**4-hydroxy-2-oxoglutarate aldolase, mitochondrial (HOGA1), Homo sapiens**

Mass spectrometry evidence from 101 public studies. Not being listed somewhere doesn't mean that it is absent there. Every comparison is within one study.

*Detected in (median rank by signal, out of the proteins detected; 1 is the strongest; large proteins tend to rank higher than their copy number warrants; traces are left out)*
- kidney tubules — #360 of 5000 (1 study)
- kidney — #300 of 2700 (10 studies, middle half 250 to 400)
- RMG-1 cells — #290 of 2500 (1 study)
- primary hepatocytes — #460 of 4900 (3 studies, 410 to 1200)
- kidney cortex — #450 of 4600 (2 studies, 400 to 490)
- kidney tubulointerstitium — #670 of 6800 (1 study)
- hepatocytes — #610 of 3500 (7 studies, 470 to 1200)
- tubulointerstitium — #400 of 1300 (1 study)
- hepatocyte spheroids — #780 of 3200 (3 studies, 770 to 910)
- proximal tubular epithelial cells — #1200 of 6400 (1 study)
- exocrine pancreas parenchyma — #1200 of 5900 (1 study)
- liver — #1200 of 4700 (19 studies, middle half 790 to 1300)
- pancreatic islets — #1200 of 4700 (1 study)
- liver spheroids — #1100 of 3700 (2 studies, 810 to 1400)
- exocrine pancreas — #1500 of 5800 (2 studies, 1100 to 1900)
- pancreas — #1500 of 3600 (4 studies, 980 to 1500)
- ovarian carcinoma — #1900 of 4400 (1 study)
- occipital artery — #1900 of 4200 (1 study)
- HepaRG cells — #1400 of 2200 (3 studies, 1400 to 1700)
- RCC4 cells — #2500 of 6300 (1 study)
- LNCaP cells — #2500 of 6000 (7 studies, 1100 to 3800)
- temporal artery — #2100 of 4200 (1 study)
- metastatic pancreatic ductal adenocarcinoma tumor — #2800 of 7000 (1 study)
- renal proximal tubular epithelial cells — #2900 of 7500 (1 study)
- skin tumor — #2700 of 6500 (1 study)
- renal proximal tubular epithelial cells (Homo sapiens with BK polyomavirus) — #3000 of 7500 (1 study)
- cerebellum — #2200 of 3700 (1 study)
- retinal pigment epithelium — #3000 of 7100 (1 study)
- brainstem — #2300 of 4000 (1 study)
- Purkinje cells — #2300 of 3400 (1 study)
- ACHN cells — #2300 of 3400 (1 study)
- pancreatic stroma — #2900 of 5300 (1 study)
- HepG2 cells — #3800 of 7200 (6 studies, 1800 to 5400)
- substantia nigra — #3300 of 5200 (1 study)
- MCF10A cells — #3700 of 6300 (1 study)
- heart left ventricle — #4100 of 6800 (2 studies, 2700 to 5600)
- LNCaP AI cells — #4300 of 6700 (1 study)
- cerebral organoids — #4100 of 6100 (1 study)
- A-498 cells — #4700 of 7400 (1 study)
- liver metastasis — #4700 of 7000 (1 study)
- HMC3 cells — #5700 of 8200 (1 study)
- kidney tubular epithelial cells — #6100 of 9200 (1 study)

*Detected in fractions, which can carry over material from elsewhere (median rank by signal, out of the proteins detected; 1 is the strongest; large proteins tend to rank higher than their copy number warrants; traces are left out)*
- liver, RIPA-insoluble fraction — #390 of 1600 (1 study)
- glomerulus, cellular fraction — #640 of 2300 (1 study)
- liver, low-speed pellet — #850 of 3600 (1 study)
- angular gyrus, sarkosyl-insoluble fraction — #1800 of 7500 (1 study)

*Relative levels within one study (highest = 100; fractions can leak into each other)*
- biliary tract cancer cell lines 100, kidney cancer cell lines 50, endometrium cancer cell lines 14, liver cancer cell lines 11, down to thyroid cancer cells 1
- hepatocytes 100, Kupffer cells 4

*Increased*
- 22Rv1 prostate cancer cells vs benign RWPE-1 cells, both in MEM [human 22Rv1 prostate cancer cells vs human RWPE-1 benign prostate epithelial cells]: quantified only in 22Rv1 (n=3)
- osteogenic induction for 14 days vs growth medium (day 0), mock control cells [human ASC/TERT1 adipose-derived mesenchymal stem cells carrying an empty vector]: quantified only in mock day 14 (n=3)
- YRDC knockdown vs control knockdown, both in high threonine medium [human GSC456 glioblastoma stem cells]: 1.9x (n=4)
- gefitinib-resistant HCC827/GR vs parental HCC827 [human HCC827 lung adenocarcinoma cells]: quantified only in GR resistant (n=3)
- chronic heat stress 39 °C for 4 days vs 37 °C, Hsp90β knockout [human HEK293T cells]: 1.7x (n=3)
- LNCaP prostate cancer cells vs benign RWPE-1 cells, both in MEM [human LNCaP prostate cancer cells vs human RWPE-1 benign prostate epithelial cells]: quantified only in LNCaP (n=3)

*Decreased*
- ancestral SARS-CoV-2 (7 days) vs UV-inactivated ancestral virus [human Calu-3 lung adenocarcinoma cells]: 1.4x (n=3)
- ancestral SARS-CoV-2 (7 days) vs not infected [human Calu-3 lung adenocarcinoma cells]: 1.4x (n=3)
- alpha variant SARS-CoV-2 (7 days) vs not infected [human Calu-3 lung adenocarcinoma cells]: 1.6x (n=3)
- neoplastic parenchyma vs histologically healthy acinar parenchyma [microdissected parenchymal regions of pancreas from pancreatic ductal adenocarcinoma patients]: 3.2x (n=9)
- chronic heat stress 39 °C for 1 day vs 37 °C, wild type [human HEK293T cells]: 11x (n=3)
- JMJD5 knockout vs wild type [human HepG2 cells]: 1.6x (n=3)
- PLD3 knockout vs wild type [human HMC3 microglia cells]: 2x (n=3)
- chromophobe renal cell carcinoma tumour vs adjacent healthy kidney tissue [adjacent non-tumour kidney tissue from patients with chromophobe renal cell carcinoma]: quantified only in healthy kidney (n=10)
- polyomavirus BK nephropathy vs stable graft function control [formalin-fixed paraffin-embedded kidney transplant biopsies from patients]: 2.6x (n=5, technical repeats)
- hepatocellular carcinoma tumor vs adjacent non-tumor tissue [liver tissue from patients with hepatocellular carcinoma]: 9.1x (n=124)
- hepatocellular carcinoma tumor vs matched adjacent non-tumor tissue [liver tissue of hepatocellular carcinoma patients]: 7.7x (n=8)
- lymphocyte-rich hepatocellular carcinoma vs adjacent normal tissue [formalin-fixed paraffin-embedded liver tissue from patients with hepatocellular carcinoma]: 2.8x (n=13)
- hepatocellular carcinoma tumor vs adjacent non-tumorous liver [immune cell-depleted cell pellets (tumor, hepatocyte and stromal cells) from liver tissue of patients with hepatocellular carcinoma]: 2.8x (n=29)
- severe alcohol-related hepatitis vs healthy liver [RIPA-soluble protein fraction of human liver tissue]: 5.9x (n=11)
- alcohol-related cirrhosis vs healthy liver [RIPA-soluble protein fraction of human liver tissue]: 2.8x (n=11)
- severe alcohol-related hepatitis vs healthy liver [RIPA-insoluble protein fraction of human liver tissue]: 5.6x (n=11)
- acinar cell carcinoma vs normal [formalin-fixed paraffin-embedded pancreas tissue from people]: 4.5x (n=9)
- pancreatoblastoma vs normal [formalin-fixed paraffin-embedded pancreas tissue from people]: quantified only in normal (n=9)
- pancreatic ductal adenocarcinoma vs normal [formalin-fixed paraffin-embedded pancreas tissue from people]: quantified only in normal (n=9)
- 48 h after enzymatic dissociation vs undissociated monolayer [human induced pluripotent stem cell-derived retinal pigment epithelium monolayers]: 1.5x (n=3)
- reconditioning with whole blood vs decellularized [tissue-engineered human veins]: 1.8x (n=15)

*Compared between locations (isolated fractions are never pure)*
- hepatic stellate cells vs hepatocytes [Homo sapiens]: quantified only in Hepatocytes (n=3)
- liver sinusoidal endothelial cells vs hepatocytes [Homo sapiens]: quantified only in Hepatocytes (n=3)
- ductal organoids vs exocrine tissue [Homo sapiens]: quantified only in Exocrine tissue (n=2)
- islets vs exocrine tissue, non-pregnant [Homo sapiens]: 2.1x lower (n=6)